**Endocytosed surface proteins in normoxic human U87MG glioma cells**

Surface proteins of U87MG glioma cells were tagged on ice with a cleavable, membrane-impermeable biotin. The cells were then warmed to 37 °C for 2 hours so that labelled proteins could be internalized. Biotin remaining on the surface was stripped with MesNa, so only proteins taken inside keep their tag and are captured on streptavidin. The comparison is a background capture from cells stripped before any internalization.

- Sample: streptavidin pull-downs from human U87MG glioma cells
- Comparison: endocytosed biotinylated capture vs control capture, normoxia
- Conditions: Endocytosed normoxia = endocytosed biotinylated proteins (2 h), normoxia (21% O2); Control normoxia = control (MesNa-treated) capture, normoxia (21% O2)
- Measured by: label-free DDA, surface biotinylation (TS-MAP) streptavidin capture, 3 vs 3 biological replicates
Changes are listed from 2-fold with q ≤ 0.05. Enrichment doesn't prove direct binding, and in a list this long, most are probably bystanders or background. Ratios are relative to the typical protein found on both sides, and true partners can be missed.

Of 1558 proteins tested, 353 were enriched.

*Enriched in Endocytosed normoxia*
- PTGFRN — 510-fold, q=9e-08
- SLC4A2 — 390-fold, q=1e-06
- ITGB1 — 380-fold, q=7e-05
- IGF2R — 320-fold, q=2e-06
- ECE1 — 140-fold, q=0.0008
- DCBLD2 — 120-fold, q=1e-06
- LRP1 — 110-fold, q=4e-07
- HLA-DRB1 — 95-fold, q=5e-07
- CD44 — 92-fold, q=3e-07
- LDLR — 88-fold, q=2e-06
- CSPG4 — 50-fold, q=3e-06
- CD70 — 45-fold, q=1e-05
- NT5E — 41-fold, q=1e-05
- B2M — 40-fold, q=1e-05
- TGFBI — 35-fold, q=8e-07
- ADAM9 — 32-fold, q=1e-06
- PRKCSH — 29-fold, q=3e-05
- ITGA3 — 28-fold, q=6e-06
- HFE — 28-fold, q=1e-05
- PLD3 — 25-fold, q=1e-05
- PTPRK — 25-fold, q=0.0002
- SV2A — 18-fold, q=2e-05
- ITGB5 — 18-fold, q=8e-06
- SLC1A5 — 18-fold, q=1e-06
- HLA-C — 17-fold, q=3e-07
- NRP2 — 15-fold, q=0.0005
- LGALS1 — 14-fold, q=7e-08
- MYO1B — 13-fold, q=2e-05
- CTNNB1 — 13-fold, q=7e-06
- TFRC — 13-fold, q=9e-08
- LRRC15 — 13-fold, q=3e-05
- RPL13A — 12-fold, q=2e-06
- HLA-A — 11-fold, q=1e-05
- SMC1A — 11-fold, q=0.0005
- PAICS — 11-fold, q=6e-05
- STT3A — 11-fold, q=3e-05
- CEPT1 — 11-fold, q=0.008
- EGFR — 11-fold, q=1e-05
- SLC12A4 — 11-fold, q=1e-05
- MCAM — 10-fold, q=7e-05
- SLC16A7 — 10-fold, q=0.003
- ATP1B1 — 9.8-fold, q=4e-05
- STRN — 9.4-fold, q=0.003
- AKR1C2 — 9.2-fold, q=8e-05
- EPDR1 — 9.2-fold, q=6e-06
- ATP6V0A1 — 9.1-fold, q=3e-05
- TMEM59 — 9-fold, q=2e-05
- PLXNB2 — 8.7-fold, q=0.003
- PES1 — 8.7-fold, q=9e-05
- ATP2B1 — 8.6-fold, q=0.0001
- ATP1B3 — 8.5-fold, q=3e-05
- SLC35E1 — 8.2-fold, q=0.0003
- ATG9A — 8-fold, q=0.0006
- SMC4 — 7.5-fold, q=0.003
- MMP14 — 7.5-fold, q=0.001
- SLC30A1 — 7.4-fold, q=8e-05
- RPL15 — 7.2-fold, q=9e-06
- SLC3A2 — 7.1-fold, q=8e-07
- MSN — 7.1-fold, q=0.006
- MYO1C — 6.9-fold, q=8e-05
- TFPI2 — 6.6-fold, q=1e-06
- SEPTIN7 — 6.5-fold, q=0.02
- PRKDC — 6.3-fold, q=1e-06
- SLC2A1 — 6.1-fold, q=0.0002
- PCDHGC3 — 5.9-fold, q=0.0007
- RPL7 — 5.9-fold, q=1e-06
- HLA-B — 5.8-fold, q=0.0003
- EIF3L — 5.8-fold, q=0.005
- PAFAH1B3 — 5.8-fold, q=0.006
- NOTCH2 — 5.7-fold, q=0.0002
- NRP1 — 5.6-fold, q=9e-05
- ALDH1A3 — 5.5-fold, q=9e-05
- ARF4 — 5.5-fold, q=9e-06
- MYO1E — 5.4-fold, q=0.0005
- ATP2B4 — 5.4-fold, q=7e-06
- ATP1A3 — 5.4-fold, q=0.0002
- STOM — 5.3-fold, q=0.0002
- TAF15 — 5.3-fold, q=0.001
- GJA1 — 5.2-fold, q=0.0006
- MGST1 — 5.2-fold, q=0.01
- AXL — 5-fold, q=5e-05
- RPL4 — 4.9-fold, q=0.0004
- ATP1A1 — 4.8-fold, q=1e-06
- ASCC3 — 4.8-fold, q=0.0005
- PTGES — 4.8-fold, q=0.0005
- DHCR7 — 4.7-fold, q=0.002
- RPL18A — 4.7-fold, q=3e-06
- TRIP12 — 4.7-fold, q=0.0005
- EPHA2 — 4.6-fold, q=0.0009
- ERP29 — 4.5-fold, q=0.0004
- TOMM70 — 4.4-fold, q=0.03
- TBC1D5 — 4.4-fold, q=0.007
- PRDX3 — 4.4-fold, q=5e-05
- TECR — 4.4-fold, q=0.002
- GPX8 — 4.3-fold, q=0.001
- VCP — 4.2-fold, q=0.0002
- STEAP3 — 4.2-fold, q=0.0001
- SEPTIN2 — 4.2-fold, q=8e-05
- PRPS2 — 4.2-fold, q=0.002
- WASHC5 — 4.1-fold, q=0.004
- SF3B1 — 4.1-fold, q=0.0002
- ABHD11 — 4-fold, q=0.001
- SCAMP3 — 4-fold, q=7e-05
- HUWE1 — 4-fold, q=0.02
- MBOAT7 — 4-fold, q=0.003
- PAK4 — 4-fold, q=0.001
- TPI1 — 4-fold, q=0.0007
- MAP4K4 — 3.9-fold, q=0.004
- PRAF2 — 3.8-fold, q=0.0009
- COPA — 3.8-fold, q=7e-06
- RPS9 — 3.8-fold, q=0.0002
- DYNC1H1 — 3.8-fold, q=9e-06
- DERL2 — 3.8-fold, q=0.02
- HIP1 — 3.8-fold, q=0.0004
- TRIOBP — 3.7-fold, q=0.0007
- TPM4 — 3.7-fold, q=0.0006
- HTRA1 — 3.7-fold, q=1e-05
- DDX47 — 3.7-fold, q=0.0008
- RPL3 — 3.7-fold, q=2e-06
- HBS1L — 3.7-fold, q=0.0001
- VAT1 — 3.6-fold, q=0.0002
- NEDD4 — 3.6-fold, q=0.002
- IARS1 — 3.6-fold, q=0.001
- CDH2 — 3.6-fold, q=0.004
- ARHGEF1 — 3.6-fold, q=0.001
- RPS8 — 3.5-fold, q=1e-06
- POLDIP2 — 3.5-fold, q=0.002
- PDGFRB — 3.5-fold, q=0.003
- SAMHD1 — 3.4-fold, q=0.006
- ALG3 — 3.4-fold, q=0.0008
- CMPK1 — 3.3-fold, q=0.001
- PML — 3.3-fold, q=0.02
- PDCD6 — 3.3-fold, q=0.0001
- DCK — 3.2-fold, q=0.005
- AIMP1 — 3.2-fold, q=7e-05
- ERLIN1 — 3.2-fold, q=9e-05
- DNAJC10 — 3.2-fold, q=0.02
- ARFGEF1 — 3.2-fold, q=0.0006
- SLC38A2 — 3.2-fold, q=0.0007
- FTSJ3 — 3.2-fold, q=0.0006
- DTNA — 3.1-fold, q=0.0008
- TMEM214 — 3.1-fold, q=0.002
- ARHGEF2 — 3.1-fold, q=2e-05
- RANBP2 — 3.1-fold, q=0.03
- TUBGCP2 — 3.1-fold, q=0.002
- ECPAS — 3.1-fold, q=0.003
- SSR3 — 3-fold, q=0.0009
- FMNL3 — 3-fold, q=0.003
- NOL6 — 3-fold, q=0.009
- SENP3 — 3-fold, q=0.002
- RPL32 — 3-fold, q=0.005
- PSMD3 — 3-fold, q=0.0003
- XPO1 — 3-fold, q=0.02
- BZW1 — 2.9-fold, q=0.03
- DUS3L — 2.9-fold, q=0.02
- TRMT112 — 2.9-fold, q=0.004
- IFT27 — 2.9-fold, q=0.003
- GCN1 — 2.8-fold, q=0.0001
- P4HA1 — 2.8-fold, q=0.005
- SCYL1 — 2.8-fold, q=0.004
- SDCBP — 2.8-fold, q=0.0005
- MRPS22 — 2.8-fold, q=0.002
- NCKAP1 — 2.8-fold, q=0.0007
- CEMIP2 — 2.8-fold, q=0.0005
- DDX54 — 2.8-fold, q=0.03
- TRAP1 — 2.8-fold, q=0.008
- RPRD1B — 2.8-fold, q=0.006
- OSBPL3 — 2.8-fold, q=0.01
- TKT — 2.7-fold, q=0.007
- PRPF8 — 2.7-fold, q=0.03
- TFPI — 2.7-fold, q=0.0008
- CNOT1 — 2.7-fold, q=0.002
- ATP5F1C — 2.6-fold, q=0.002
- NCAPD2 — 2.6-fold, q=0.0007
- ARL6IP5 — 2.6-fold, q=0.001
- BOLA2 — 2.6-fold, q=0.0005
- CERS2 — 2.6-fold, q=0.002
- PDS5A — 2.6-fold, q=0.03
- AUP1 — 2.6-fold, q=0.005
- RPN2 — 2.6-fold, q=0.001
- CORO1C — 2.6-fold, q=0.004
- CYFIP1 — 2.6-fold, q=0.0006
- RPS27A — 2.6-fold, q=0.0001
- PSMD10 — 2.5-fold, q=0.02
- SEC61A1 — 2.5-fold, q=0.002
- GANAB — 2.5-fold, q=0.0004
- PHB2 — 2.5-fold, q=6e-06
- PPP4R1 — 2.5-fold, q=0.004
- EDIL3 — 2.5-fold, q=0.001
- PPP2CA — 2.5-fold, q=0.0001
- FAM234B — 2.5-fold, q=0.003
- STT3B — 2.5-fold, q=0.001
- RPA2 — 2.5-fold, q=0.01
- GSK3A — 2.5-fold, q=0.02
- SLC25A13 — 2.5-fold, q=0.0008
- RPS13 — 2.4-fold, q=0.001
- PSMA3 — 2.4-fold, q=0.002
- GNB1 — 2.4-fold, q=0.002
- PSMA1 — 2.4-fold, q=0.007
- ARL3 — 2.4-fold, q=0.03
- P4HB — 2.4-fold, q=0.0004
- GNB2 — 2.4-fold, q=0.0004
- IDH3G — 2.4-fold, q=0.05
- RALY — 2.4-fold, q=0.003
- COL6A3 — 2.3-fold, q=0.02
- NIBAN2 — 2.3-fold, q=2e-05
- LARS1 — 2.3-fold, q=0.001
- NUP93 — 2.3-fold, q=0.01
- DDX3X — 2.3-fold, q=0.0004
- RPL7A — 2.3-fold, q=9e-06
- EMC3 — 2.3-fold, q=0.002
- SEC16A — 2.3-fold, q=0.008
- TUBG1 — 2.3-fold, q=0.0007
- STAT1 — 2.3-fold, q=0.0008
- ILVBL — 2.3-fold, q=0.04
- DNM1L — 2.3-fold, q=0.04
- UTRN — 2.3-fold, q=0.002
- ALDOA — 2.3-fold, q=0.01
- SERPINE1 — 2.3-fold, q=6e-05
- RPL38 — 2.2-fold, q=0.003
- TBL2 — 2.2-fold, q=0.0003
- EPRS1 — 2.2-fold, q=9e-05
- CAD — 2.2-fold, q=0.0005
- NIBAN1 — 2.2-fold, q=0.01
- SSBP1 — 2.2-fold, q=0.002
- AP2M1 — 2.2-fold, q=0.0002
- GIT2 — 2.2-fold, q=0.003
- SCAMP4 — 2.2-fold, q=0.0004
- RPS6 — 2.2-fold, q=0.0001
- ASNS — 2.2-fold, q=0.0002
- RPL26 — 2.2-fold, q=0.002
- SHC1 — 2.2-fold, q=0.007
- KPNA6 — 2.1-fold, q=0.0005
- CKAP4 — 2.1-fold, q=0.0005
- NAA15 — 2.1-fold, q=0.02
- PARVA — 2.1-fold, q=0.01
- MAPRE2 — 2.1-fold, q=0.007
- GALE — 2.1-fold, q=0.003
- SMC2 — 2.1-fold, q=0.002
- NUMBL — 2.1-fold, q=0.0002
- ACTR10 — 2.1-fold, q=0.02
- RPS3 — 2.1-fold, q=0.0003
- RACK1 — 2.1-fold, q=0.0001
- RPL10 — 2.1-fold, q=0.0001
- UQCRC2 — 2-fold, q=0.002
- MRTO4 — 2-fold, q=0.05
- ILK — 2-fold, q=0.0004
- TMCO1 — 2-fold, q=0.002
- PLEC — 2-fold, q=7e-06
- HSD17B10 — 2-fold, q=0.003
- CAPN2 — 2-fold, q=0.002
- USO1 — 2-fold, q=0.0002
- RPS2 — 2-fold, q=1e-05
- GSN — 2-fold, q=0.04
- NDUFA10 — 2-fold, q=0.01

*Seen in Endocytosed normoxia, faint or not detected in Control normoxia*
- ITGAV — 3/3 replicates
- NCSTN — 3/3 replicates
- CD151 — 3/3 replicates
- MRC2 — 3/3 replicates
- LAMP1 — 3/3 replicates
- ANO6 — 3/3 replicates
- SLC7A1 — 3/3 replicates
- MME — 3/3 replicates
- LRRC8E — 3/3 replicates
- PIEZO1 — 3/3 replicates
- LRP8 — 3/3 replicates
- LNPEP — 3/3 replicates
- ABCC1 — 3/3 replicates
- GLIPR1 — 3/3 replicates
- CD59 — 3/3 replicates
- ENG — 3/3 replicates
- GPRC5A — 3/3 replicates
- IL6ST — 3/3 replicates
- TMEM30A — 3/3 replicates
- SLC4A7 — 3/3 replicates
- APOE — 3/3 replicates
- SEZ6L2 — 3/3 replicates
- DDR2 — 3/3 replicates
- TMEM9B — 3/3 replicates
- LRRC8A — 3/3 replicates
- TMEM63B — 3/3 replicates
- NECTIN2 — 3/3 replicates
- CLMP — 3/3 replicates
- BSG — 3/3 replicates
- SLC44A1 — 3/3 replicates
- SLC20A2 — 3/3 replicates
- LMBRD2 — 3/3 replicates
- ABCC4 — 3/3 replicates
- CPD — 3/3 replicates
- M6PR — 3/3 replicates
- TMEM63A — 3/3 replicates
- FAM234A — 3/3 replicates
- F11R — 3/3 replicates
- EFNB2 — 3/3 replicates
- TNFRSF10B — 3/3 replicates
- PDIA4 — 3/3 replicates
- MFSD4B — 3/3 replicates
- SEMA7A — 3/3 replicates
- NPTN — 3/3 replicates
- FLOT1 — 3/3 replicates
- TTYH3 — 3/3 replicates
- VLDLR — 3/3 replicates
- NDUFB10 — 3/3 replicates
- FAP — 3/3 replicates
- DSG2 — 3/3 replicates
- MYADM — 3/3 replicates
- ADAM10 — 3/3 replicates
- DHX30 — 3/3 replicates
- MYO5A — 3/3 replicates
- ATP13A3 — 3/3 replicates
- SLC38A1 — 3/3 replicates
- JAM3 — 3/3 replicates
- CA9 — 3/3 replicates
- SLC6A6 — 3/3 replicates
- TENM3 — 3/3 replicates
- DST — 3/3 replicates
- JAM2 — 3/3 replicates
- YWHAZ — 3/3 replicates
- GREM1 — 3/3 replicates
- ROBO1 — 3/3 replicates
- SLC4A4 — 3/3 replicates
- GGT3P — 3/3 replicates
- MFSD6 — 3/3 replicates
- RELL1 — 3/3 replicates
- SEMA4B — 3/3 replicates
- SLC9A1 — 3/3 replicates
- FTH1 — 3/3 replicates
- VCL — 3/3 replicates
- NPC1 — 3/3 replicates
- CCDC80 — 3/3 replicates
- SLC12A2 — 3/3 replicates
- SEPTIN11 — 3/3 replicates
- EPHX1 — 3/3 replicates
- SLC5A3 — 3/3 replicates
- ITCH — 3/3 replicates
- SLC5A6 — 3/3 replicates
- RAB11A — 3/3 replicates
- CIRBP — 3/3 replicates
- RAD21 — 3/3 replicates
- SYPL1 — 3/3 replicates
- RPAP1 — 3/3 replicates
- MTCH2 — 3/3 replicates
- MYO9B — 3/3 replicates
- PLAUR — 3/3 replicates
- SLC19A1 — 3/3 replicates
- STX8 — 3/3 replicates
- NUP205 — 3/3 replicates
- MDH2 — 3/3 replicates
- DDX52 — 3/3 replicates
- TMEM132A — 3/3 replicates
- SCARB2 — 3/3 replicates
- CLDN12 — 3/3 replicates
- NMD3 — 3/3 replicates

Recycling and endocytic receptors are prominent: the cation-independent mannose-6-phosphate receptor, LRP1, LDLR and the mannose receptor MRC2. LAMP1 was not detected in the background capture, which fits delivery of labelled cargo towards lysosomes. CD44, integrin beta-1 and PTGFRN are also strongly enriched.